Saccharomyces cerevisiae YDL057W (Putative uncharacterized protein YDL057W) [Q07379]

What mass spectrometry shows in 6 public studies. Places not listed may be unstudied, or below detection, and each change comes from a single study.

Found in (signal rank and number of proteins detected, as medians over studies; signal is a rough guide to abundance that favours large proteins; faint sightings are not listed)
cultured cells | rank 2300 of 4200 (3 studies, 2000 to 2500)

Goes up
tunicamycin (4 h) vs untreated — wild-type Saccharomyces cerevisiae cells grown in SCD medium — quantified only in WT tunicamycin 4 h (n=4)
nitrogen limitation (C/N 30) vs carbon limitation — Saccharomyces cerevisiae chemostat cultures at dilution rate 0.2 per hour — 1.4x (n=2)
nitrogen limitation (C/N 50) vs carbon limitation — Saccharomyces cerevisiae chemostat cultures at dilution rate 0.2 per hour — 2x (n=2)

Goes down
spe1 deletion vs wild type, both under 6 h nitrogen starvation — Saccharomyces cerevisiae BY4741 yeast cells — 2.8x (n=4)
atg13 deletion vs wild type, both under nitrogen starvation — Saccharomyces cerevisiae W303-derived yeast cells — 1.9x (n=3)
atg13 pho81 double deletion vs wild type, both under nitrogen starvation — Saccharomyces cerevisiae W303-derived yeast cells — 1.7x (n=3)